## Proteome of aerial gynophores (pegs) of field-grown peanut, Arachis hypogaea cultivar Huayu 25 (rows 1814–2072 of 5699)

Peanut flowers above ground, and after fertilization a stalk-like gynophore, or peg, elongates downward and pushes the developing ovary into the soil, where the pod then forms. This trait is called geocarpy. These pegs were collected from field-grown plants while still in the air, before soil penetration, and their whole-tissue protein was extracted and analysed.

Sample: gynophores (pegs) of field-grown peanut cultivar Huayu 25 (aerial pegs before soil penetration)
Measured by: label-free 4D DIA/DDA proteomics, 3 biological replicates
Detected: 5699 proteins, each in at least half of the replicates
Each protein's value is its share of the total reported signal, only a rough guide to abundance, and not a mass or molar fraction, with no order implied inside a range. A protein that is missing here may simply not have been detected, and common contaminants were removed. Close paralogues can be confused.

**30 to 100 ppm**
Ahy_A01g000265 – Serine protease SPPA, chloroplastic isoform A(predicted) [A0A445EJV1]
Ahy_A01g000383 – Protein kinase domain-containing protein [A0A445EK46]
Ahy_A01g000640 – Calcineurin B-like protein 3 (Fragment)(predicted) [A0A445EKS3]
Ahy_A01g000861 – DLH domain-containing protein [A0A445ELL1]
Ahy_A01g001103 – PMEI domain-containing protein [A0A445AWC7]
Ahy_A01g001483 – SCP domain-containing protein [A0A445ENG2]
Ahy_A01g002682 – ATP-dependent Clp protease proteolytic subunit [A0A445ER67]
Ahy_A01g002728 – HMA domain-containing protein [A0A445ER89]
Ahy_A01g004005 – Peptidylprolyl isomerase [A0A445EUW6]
Ahy_A01g004093 – Arf-GAP domain-containing protein [A0A445EVC7]
Ahy_A01g004355 – Asparagine synthetase [glutamine-hydrolyzing] [A0A445EVW0]
Ahy_A02g005207 – Phenazine biosynthesis PhzF protein(predicted) [A0A445E614]
Ahy_A02g005260 – Histone deacetylase complex subunit SAP18 isoform A(predicted) [A0A445E6G7]
Ahy_A02g005459 – Pyruvate kinase [A0A445E6P7]
Ahy_A02g005563 – Threonine dehydratase [A0A445E7H4]
Ahy_A02g005613 – AB hydrolase-1 domain-containing protein [A0A445E760]
Ahy_A02g005625 – NmrA domain-containing protein [A0A445E766]
Ahy_A02g006011 – Eukaryotic translation initiation factor 3 subunit G [A0A445E903]
Ahy_A02g006151 – Hexosyltransferase [A0A445E914]
Ahy_A02g007817 – Pentatricopeptide repeat-containing protein, mitochondrial(predicted) [A0A445ED93]
Ahy_A02g008149 – Arginine biosynthesis bifunctional protein ArgJ, chloroplastic [A0A445EE38]
Ahy_A02g008350 – TPR_REGION domain-containing protein [A0A445EET9]
Ahy_A02g009121 – Small nuclear ribonucleoprotein E [A0A445AV79]
Ahy_A02g009149 – DUF538 family protein(predicted) [A0A445EFX4]
Ahy_A02g009564 – Pectinesterase [A0A445EHE3]
Ahy_A02g009710 – DUF4079 domain-containing(predicted) [A0A445EHU3]
Ahy_A02g010016 – UMP-CMP kinase [A0A445EIY6]
Ahy_A03g010236 – Ornithine aminotransferase [A0A445DM37]
Ahy_A03g010314 – protein NRT1/ PTR FAMILY 8.3(predicted) [A0A445DLR3]
Ahy_A03g010437 – FAD-binding PCMH-type domain-containing protein [A0A445DMK1]
Ahy_A03g010500 – SEC1 family transport protein SLY1(predicted) [A0A445DMI5]
Ahy_A03g010708 – Leucine zipper-EF-hand-containing transmembrane protein 1 [A0A445DN96]
Ahy_A03g010752 – Tr-type G domain-containing protein [A0A445DNE3]
Ahy_A03g011098 – Putative nucleoredoxin 1(predicted) [A0A445DPK4]
Ahy_A03g011145 – Anthranilate phosphoribosyltransferase(predicted) [A0A445DPT5]
Ahy_A03g011514 – TPT domain-containing protein [A0A445DQX8]
Ahy_A03g014487 – Glycosyltransferase [A0A445DY27]
Ahy_A03g014492 – Malic enzyme [A0A445DXU4]
Ahy_A03g014514 – (1->3)-beta-glucan endohydrolase [A0A445DXX4]
Ahy_A03g014892 – BURP domain-containing protein [A0A445DYW3]
Ahy_A03g015019 – Electron transfer flavoprotein subunit alpha [A0A445DZ83]
Ahy_A03g015094 – Phosphoenolpyruvate carboxylase [A0A445DZI7]
Ahy_A03g015856 – Patellin-3 isoform B(predicted) [A0A445E1H1]
Ahy_A03g016096 – Prohibitin [A0A445E2A0]
Ahy_A03g016131 – zf-CHCC domain-containing protein [A0A445E2D1]
Ahy_A03g016357 – Aldo_ket_red domain-containing protein [A0A445E313]
Ahy_A03g016364 – Amidophosphoribosyltransferase [A0A445E319]
Ahy_A03g016520 – NmrA domain-containing protein [A0A445E3Q0]
Ahy_A04g017057 – PA domain-containing protein [A0A445D9U9]
Ahy_A04g017221 – PsbP domain-containing protein [A0A445DAB3]
Ahy_A04g017308 – Acetyltransferase [A0A445DAQ6]
Ahy_A04g017555 – Biotin carboxyl carrier protein of acetyl-CoA carboxylase [A0A445DBH2]
Ahy_A04g018189 – Putative HAD-like domain-containing protein(predicted) [A0A445DD33]
Ahy_A04g018585 – Transducin beta-like protein 2 isoform A(predicted) [A0A445DE04]
Ahy_A04g019902 – LRRNT_2 domain-containing protein [A0A445DGR4]
Ahy_A04g020336 – Poly(RC)-binding protein 3(predicted) [A0A445DHP9]
Ahy_A04g021030 – Farnesyl pyrophosphate synthetase 1(predicted) [A0A445DJA5]
Ahy_A04g021658 – Terpene cyclase/mutase family member [A0A445DL79]
Ahy_A05g021721 – COP9 signalosome complex subunit 6 [A0A444XBF1]
Ahy_A05g021797 – RanBD1 domain-containing protein [A0A445CYJ3]
Ahy_A05g021956 – Oxidoreductase/transition metal ion-binding protein, putative(predicted) [A0A445CZ39]
Ahy_A05g022695 – Putative phosphotransferase with an alcohol group as acceptor, FAD-AMP lyase (Cyclizing)(predicted) [A0A445D174]
Ahy_A05g023440 – Usp domain-containing protein [A0A444YZ56]
Ahy_A05g023596 – Eukaryotic translation initiation factor 3 subunit J [A0A445D401]
Ahy_A05g024539 – Peptidyl-prolyl cis-trans isomerase [A0A445D605]
Ahy_A05g024953 – 40S ribosomal protein S3a [A0A444Z7M9]
Ahy_A05g025007 – Abhydrolase_3 domain-containing protein [A0A445D7E7]
Ahy_A05g025176 – Amine oxidase [A0A445D7S7]
Ahy_A05g025646 – Protein-synthesizing GTPase [A0A445D960]
Ahy_A06g025865 – DnaJ protein P58IPK-like protein(predicted) [A0A445CIW4]
Ahy_A06g026255 – S-adenosyl-L-methionine-dependent methyltransferase(predicted) [A0A445CJW9]
Ahy_A06g026393 – Glutathione reductase [A0A445CKD7]
Ahy_A06g026829 – (1->3)-beta-glucan endohydrolase [A0A445CLR4]
Ahy_A06g027112 – DNA helicase [A0A445CMT0]
Ahy_A06g027204 – Polygalacturonase/glycoside hydrolase family protein(predicted) [A0A445CMZ7]
Ahy_A06g027576 – Peptidyl-prolyl cis-trans isomerase [A0A445CP77]
Ahy_A06g028028 – Fructose-bisphosphate aldolase [A0A445CQ94]
Ahy_A06g028343 – Pyruvate kinase [A0A445CQU6]
Ahy_A06g028668 – Peptidase A1 domain-containing protein [A0A445CRD5]
Ahy_A06g028816 – Magnesium-protoporphyrin IX monomethyl ester (oxidative) cyclase [A0A445CRY0]
Ahy_A06g028942 – Lipase_GDSL domain-containing protein [A0A445CS62]
Ahy_A06g029105 – WD_REPEATS_REGION domain-containing protein [A0A445CSB3]
Ahy_A06g029537 – Serine C-palmitoyltransferase [A0A445CTH3]
Ahy_A06g030169 – Levodione reductase(predicted) [A0A445CVG4]
Ahy_A06g030910 – Cysteine proteinase RD21A isoform A(predicted) [A0A445CXS3]
Ahy_A07g031170 – Serine O-acetyltransferase [A0A445C357]
Ahy_A07g031456 – Aminotran_5 domain-containing protein [A0A445C415]
Ahy_A07g031750 – Bet_v_1 domain-containing protein [A0A445C4Y7]
Ahy_A07g032525 – PX domain-containing protein [A0A445C702]
Ahy_A07g034132 – Thylakoid lumenal 17.4 kDa protein, chloroplastic isoform A(predicted) [A0A445CB18]
Ahy_A07g034604 – Iso_dh domain-containing protein [A0A445CCC7]
Ahy_A07g034657 – Endoglucanase [A0A445CCD6]
Ahy_A07g035336 – Glycosyltransferase [A0A445CDW2]
Ahy_A07g035571 – (1->3)-beta-glucan endohydrolase [A0A445CE38]
Ahy_A07g035836 – Phosphoglycerate kinase [A0A445CEI5]
Ahy_A07g036554 – MHD domain-containing protein [A0A445CGF4]
Ahy_A07g036732 – transmembrane protein 87A isoform X1(predicted) [A0A445CGX0]
Ahy_A07g037291 – Putative sodium/calcium exchanger membrane region, EF-hand domain pair(predicted) [A0A445CID3]
Ahy_A07g037330 – TMF_TATA_bd domain-containing protein [A0A445CIF5]
Ahy_A07g037378 – Alba domain-containing protein [A0A445CIK1]
Ahy_A07g037392 – MBD domain-containing protein [A0A445CIM7]
Ahy_A07g037399 – MPN domain-containing protein [A0A445CIN5]
Ahy_A08g037662 – HATPase_c domain-containing protein [A0A445BRF2]
Ahy_A08g038041 – Phosphomevalonate kinase [A0A445BSF8]
Ahy_A08g039418 – AP-2 complex subunit alpha [A0A445BW90]
Ahy_A08g039872 – Ras-related protein RABA1f(predicted) [A0A445BXL5]
Ahy_A08g040890 – L-ascorbate peroxidase [A0A445C0Z6]
Ahy_A08g040898 – ATP synthase subunit b', chloroplastic(predicted) [A0A445C0Y5]
Ahy_A08g040986 – Amidase domain-containing protein [A0A445C1A1]
Ahy_A09g041602 – Ras-related protein Rab7 isoform B(predicted) [A0A445BD93]
Ahy_A09g041869 – Anthranilate synthase [A0A445BE74]
Ahy_A09g041939 – Mitochondrial pyruvate carrier [A0A444XUQ3]
Ahy_A09g041958 – ACT domain-containing protein [A0A445BEA7]
Ahy_A09g042124 – FAD-binding FR-type domain-containing protein [A0A445BEZ7]
Ahy_A09g042419 – Embryo-specific protein ATS3B(predicted) [A0A445BFU0]
Ahy_A09g043547 – ADP-ribosylation factor-like protein 5(predicted) [A0A445BIM1]
Ahy_A09g044747 – 60S ribosomal protein [A0A445BKM8]
Ahy_A09g044947 – DUF724 domain-containing protein 3 isoform B(predicted) [A0A445BL74]
Ahy_A09g045422 – Transmembrane protein 87A(predicted) [A0A445BMB5]
Ahy_A09g045894 – 3-hydroxyisobutyryl-CoA hydrolase 1-like(predicted) [A0A445BND1]
Ahy_A09g046115 – Coatomer subunit zeta [A0A445BNZ6]
Ahy_A09g046708 – ACT domain-containing protein(predicted) [A0A445BQN8]
Ahy_A10g047675 – Starch synthase, chloroplastic/amyloplastic [A0A445B339]
Ahy_A10g047760 – Procollagen-proline 4-dioxygenase [A0A445B3I0]
Ahy_A10g048128 – signal peptide peptidase-like(predicted) [A0A445B4H1]
Ahy_A10g048651 – nodulin-related protein 1(predicted) [A0A445B5K4]
Ahy_A10g048788 – tRNA-binding domain-containing protein [A0A445B5W2]
Ahy_A10g050867 – Dynamin-related protein 3A(predicted) [A0A445BAQ5]
Ahy_B01g051969 – Proteasome activator subunit 4 isoform A(predicted) [A0A445AN86]
Ahy_B01g052469 – Beta-galactosidase [A0A445APQ7]
Ahy_B01g053028 – Peroxidase [A0A445AQW6]
Ahy_B01g053196 – lysosomal Pro-X carboxypeptidase(predicted) [A0A445ARC0]
Ahy_B01g053374 – Methyltransferase [A0A445ARP6]
Ahy_B01g053506 – Cupin_2 domain-containing protein [A0A445ARW1]
Ahy_B01g053679 – Asparagine synthetase [glutamine-hydrolyzing] [A0A445ASG3]
Ahy_B01g055317 – Sucrose-phosphate synthase [A0A445AVX9]
Ahy_B01g055632 – Dihydrolipoamide acetyltransferase component of pyruvate dehydrogenase complex [A0A445AWR5]
Ahy_B02g057460 – Ribosomal_L18_c domain-containing protein [A0A445ACF8]
Ahy_B02g058118 – Elongation factor 1-gamma(predicted) [A0A445ADV8]
Ahy_B02g060422 – 50S ribosomal protein L6, chloroplastic (Fragment)(predicted) [A0A445AIG8]
Ahy_B02g060606 – 3-ketoacyl-CoA thiolase 2, peroxisomal(predicted) [A0A445AIZ7]
Ahy_B02g060631 – Alcohol dehydrogenase 3 (Fragment)(predicted) [A0A445AIW1]
Ahy_B02g060791 – Aldo_ket_red domain-containing protein [A0A445AJC3]
Ahy_B02g060824 – Glutamate-5-semialdehyde dehydrogenase [A0A445AJK4]
Ahy_B02g060883 – Glutathione S-transferase, amino-terminal domain protein(predicted) [A0A445AJQ4]
Ahy_B02g061220 – Ribosomal_L18e/L15P domain-containing protein [A0A445AKD9]
Ahy_B03g061827 – Mannosyl-oligosaccharide glucosidase(predicted) [A0A444ZS71]
Ahy_B03g061963 – Transmembrane 9 superfamily member [A0A444ZSJ2]
Ahy_B03g062012 – isoflavone 3'-hydroxylase(predicted) [A0A444ZSQ1]
Ahy_B03g062384 – Protein SEL-1(predicted) [A0A444ZU33]
Ahy_B03g062462 – Putative ubiquitin fusion degradation protein UFD1(predicted) [A0A444ZU76]
Ahy_B03g062700 – Eukaryotic translation initiation factor 3 subunit G [A0A444ZVI4]
Ahy_B03g062761 – Carbonic anhydrase [A0A444ZV68]
Ahy_B03g063052 – ATPase_AAA_core domain-containing protein [A0A444ZW91]
Ahy_B03g063251 – AB hydrolase-1 domain-containing protein [A0A444ZX50]
Ahy_B03g063325 – PKS_ER domain-containing protein [A0A444ZWU7]
Ahy_B03g063847 – Calnexin isogeny(predicted) [A0A444ZYM8]
Ahy_B03g064546 – ABC transporter domain-containing protein [A0A444ZZT4]
Ahy_B03g066231 – Homogentisate 1,2-dioxygenase [A0A445A3H1]
Ahy_B03g066338 – Peroxisomal 2,4-dienoyl-CoA reductase(predicted) [A0A445A3R7]
Ahy_B03g067008 – 30S ribosomal protein S3, chloroplastic [A0A445A5H6]
Ahy_B03g067967 – WD-40 repeat-containing protein MSI2(predicted) [A0A445A8C4]
Ahy_B03g068148 – 1-acylglycerol-3-phosphate O-acyltransferase [A0A445A8U5]
Ahy_B03g068399 – Osmotin-like protein(predicted) [A0A445A9V2]
Ahy_B03g068491 – isovaleryl-CoA dehydrogenase, mitochondrial(predicted) [A0A445A9V4]
Ahy_B03g068595 – Protein argonaute 5 isoform A(predicted) [A0A445AA93]
Ahy_B03g068640 – protein SUPPRESSOR OF K(+) TRANSPORT GROWTH DEFECT 1-like(predicted) [A0A445AAM3]
Ahy_B03g068853 – J domain-containing protein [A0A445AB81]
Ahy_B04g069021 – CTP_transf_like domain-containing protein [A0A444ZBD7]
Ahy_B04g069861 – Ferredoxin--NADP reductase, chloroplastic [A0A444ZDS3]
Ahy_B04g069882 – Histidinol dehydrogenase [A0A444ZDW2]
Ahy_B04g069978 – Protein kinase domain-containing protein [A0A444WPR8]
Ahy_B04g070312 – CAP-Gly domain-containing linker protein 1-like isoform X1(predicted) [A0A444ZGC7]
Ahy_B04g071400 – Peroxidase [A0A444ZKN7]
Ahy_B04g071471 – Elongation factor P isoform A(predicted) [A0A444ZKS3]
Ahy_B04g071884 – ATP-dependent Clp protease proteolytic subunit [A0A444ZLX0]
Ahy_B04g072631 – Aldo_ket_red domain-containing protein [A0A444ZNL5]
Ahy_B04g073385 – Glycosyltransferase [A0A444ZQE7]
Ahy_B04g073662 – Thioredoxin domain-containing protein [A0A444ZR21]
Ahy_B05g074560 – Signal recognition particle 54 kDa protein [A0A444YZJ2]
Ahy_B05g074597 – Protein OSB3, chloroplastic/mitochondrial (Fragment)(predicted) [A0A444YZ95]
Ahy_B05g074902 – Shikimate O-hydroxycinnamoyltransferase(predicted) [A0A444Z027]
Ahy_B05g076064 – NTP_transferase domain-containing protein [A0A444Z2V2]
Ahy_B05g077589 – WD_REPEATS_REGION domain-containing protein(predicted) [A0A444Z591]
Ahy_B05g078971 – Osmotin-like protein OSM34 (Fragment)(predicted) [A0A444Z8U9]
Ahy_B05g079028 – Beta-fructofuranosidase [A0A444Z8U3]
Ahy_B05g079758 – Malate dehydrogenase [A0A444ZAV9]
Ahy_B06g079790 – Thioredoxin domain-containing protein [A0A444YG87]
Ahy_B06g079813 – Extended synaptotagmin-2(predicted) [A0A444YGB7]
Ahy_B06g080555 – U1 small nuclear ribonucleoprotein A isoform X2(predicted) [A0A444YIA4]
Ahy_B06g080742 – Nitrogen regulatory protein P-II(predicted) [A0A444YIU5]
Ahy_B06g081017 – ATP-dependent Clp protease proteolytic subunit [A0A444YJY3]
Ahy_B06g081053 – Mannosylglycoprotein endo-beta-mannosidase isoform A(predicted) [A0A444YK12]
Ahy_B06g081635 – Metallophos domain-containing protein [A0A444YLH4]
Ahy_B06g081658 – AAA domain-containing protein [A0A444YLN0]
Ahy_B06g083622 – Amylomaltase [A0A444YQ95]
Ahy_B06g085344 – Macro domain-containing protein [A0A444YU81]
Ahy_B06g085484 – Mevalonate kinase [A0A444YUP3]
Ahy_B06g085699 – Phytocyanin domain-containing protein [A0A444YV99]
Ahy_B06g085752 – Protein-serine/threonine phosphatase [A0A444YVF7]
Ahy_B06g085854 – Vacuolar processing enzyme(predicted) [A0A444YVS7]
Ahy_B06g085865 – ENTH domain-containing protein [A0A444YVZ3]
Ahy_B06g086064 – 60S ribosomal protein L7-2(predicted) [A0A444YWM5]
Ahy_B07g086394 – Usp domain-containing protein [A0A444Y9X0]
Ahy_B07g087231 – BED-type domain-containing protein [A0A444YBW7]
Ahy_B07g087619 – H15 domain-containing protein [A0A444YCK3]
Ahy_B07g088526 – Glutathione transferase [A0A444YEQ7]
Ahy_B07g088672 – Calcium-dependent protein kinase 9 isoform A(predicted) [A0A444YF54]
Ahy_B07g088744 – Tubulin-specific chaperone A [A0A444YFE3]
Ahy_B08g089356 – isoflavone-7-O-methyltransferase 9(predicted) [A0A444XXD2]
Ahy_B08g089572 – t-SNARE coiled-coil homology domain-containing protein [A0A444XYA8]
Ahy_B08g089626 – Protein arginine N-methyltransferase [A0A444XYC2]
Ahy_B08g089641 – Plasma membrane ATPase [A0A444XYG1]
Ahy_B08g089978 – Peptidylprolyl isomerase [A0A444XZ92]
Ahy_B08g091648 – Lactoylglutathione lyase(predicted) [A0A444Y2L1]
Ahy_B08g092983 – BURP domain-containing protein [A0A444Y544]
Ahy_B08g094338 – alcohol dehydrogenase 1(predicted) [A0A444Y8L6]
Ahy_B08g094345 – Threonine synthase [A0A444Y8N8]
Ahy_B08g094393 – DEAD-box ATP-dependent RNA helicase 20 (Fragment)(predicted) [A0A444Y8R5]
Ahy_B08g094454 – Carboxypeptidase(predicted) [A0A444Y8Z3]
Ahy_B09g094715 – Phospholipase D [A0A444XC07]
Ahy_B09g094754 – Molybdate transporter [A0A444XCQ8]
Ahy_B09g094895 – Fatty acyl-CoA synthetase family protein(predicted) [A0A444XCI0]
Ahy_B09g094983 – Peroxin-14 [A0A444XDC7]
Ahy_B09g096031 – Glycosyltransferase [A0A444XIE1]
Ahy_B09g096260 – ABC transporter domain-containing protein [A0A444XJF1]
Ahy_B09g096458 – TCTP domain-containing protein [A0A444XKY6]
Ahy_B09g096761 – Serine/threonine protein phosphatase 2A regulatory subunit B''beta [A0A444XM59]
Ahy_B09g097316 – Methionine gamma-lyase [A0A444XPF7]
Ahy_B09g097346 – Plant UBX domain-containing protein [A0A444XPI5]
Ahy_B09g097879 – Putative plastid-lipid-associated protein 6 [A0A444XQQ0]
Ahy_B09g098079 – Electron transfer flavoprotein subunit beta [A0A444XQL2]
Ahy_B09g098232 – Acid phosphatase [A0A444XQR4]
Ahy_B09g098235 – Asparagine synthetase [glutamine-hydrolyzing] [A0A444XRE5]
Ahy_B09g098889 – Vacuolar protein-sorting-associated protein 33-like isoform A(predicted) [A0A444XSD3]
Ahy_B09g099332 – 60S ribosomal protein [A0A444XTM3]
Ahy_B09g099950 – Spore coat protein A(predicted) [A0A444XV81]
Ahy_B09g099976 – Basic secretory protease [A0A444XWF7]
Ahy_B10g105302 – Ribulose-phosphate 3-epimerase(predicted) [A0A444X846]
Ahy_B10g105436 – Outer plastidial membrane protein porin(predicted) [A0A444X7Z4]
Ahy_B10g105475 – Multiple inositol polyphosphate phosphatase 1 isoform A(predicted) [A0A444X852]
Ahy_B10g105548 – Cystathionine gamma-synthase(predicted) [A0A444X898]
Ahy_B10g105641 – Alpha-1,4 glucan phosphorylase [A0A444X8G9]
Ahy_Scaffold1g106701 – FG-GAP repeat-containing protein(predicted) [A0A444WRF8]
Ahy_Scaffold1g106747 – Glucose-6-phosphate 1-epimerase [A0A444WRY4]
Ahy_Scaffold1g106815 – UBC core domain-containing protein [A0A444WSA2]
Ahy_Scaffold1g107000 – Putative L24 ribosomal protein [B4UWB3]
Ahy_Scaffold1g107121 – L-ascorbate peroxidase [A0A444WUK2]
Ahy_Scaffold1g107129 – Vacuolar protein sorting-associated protein 35 [A0A444WUK8]
Ahy_Scaffold1g107279 – ABC transporter E family member 2(predicted) [A0A444WV33]
Ahy_Scaffold1g107287 – AP-4 complex subunit epsilon [A0A444WV44]
Ahy_Scaffold1g107357 – NmrA domain-containing protein [A0A444WVF7]
Ahy_Scaffold1g107369 – Secretory carrier-associated membrane protein [A0A444WVP0]
Ahy_Scaffold1g107443 – Abscisic acid receptor PYR1(predicted) [A0A444WVQ5]
Ahy_Scaffold1g107520 – FSH1 domain-containing protein [A0A444WWA6]
Ahy_Scaffold2g107682 – PsbB (Fragment)(predicted) [A0A444WQJ4]
Ahy_Scaffold9g108587 – KH type-2 domain-containing protein [A0A444WMU3]
FATA – Acyl-[acyl-carrier-protein] hydrolase [E9JSA5]
psbE – Cytochrome b559 subunit alpha [A0A191UJ89]